Title: Zea mays Glutathione transferase5 (LOC542734)

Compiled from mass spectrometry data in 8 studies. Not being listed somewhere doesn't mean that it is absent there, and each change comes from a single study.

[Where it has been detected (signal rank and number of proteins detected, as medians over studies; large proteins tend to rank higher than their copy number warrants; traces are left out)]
root  #380 of 1600 (4 studies, 330 to 520)
leaf  #650 of 1600 (2 studies, 610 to 700)
root (Zea mays with Herbaspirillum seropedicae)  #640 of 1000 (1 study)
callus  #780 of 1400 (1 study)

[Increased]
callus induced from immature embryo (one month) vs immature embryo, in callus induced in culture from immature zygotic embryos of maize Tuxpeño VS-535 vs immature zygotic embryos of maize Tuxpeño VS-535: quantified only in Callus from immature (n=3)
callus induced from mature embryo (one month) vs mature embryo, in callus induced in culture from mature zygotic embryos of maize Tuxpeño VS-535 vs mature zygotic embryos of maize Tuxpeño VS-535: 4.8-fold (n=3)
drought (10 days) vs well-watered, in inbred B73, in RuBisCO-depleted leaf extracts of maize inbred B73: 1.8-fold (n=3)
PEG osmotic stress vs control in sensitive line, in leaves of popcorn maize seedlings of the osmotic-sensitive inbred line 1877-3: 1.8-fold (n=3)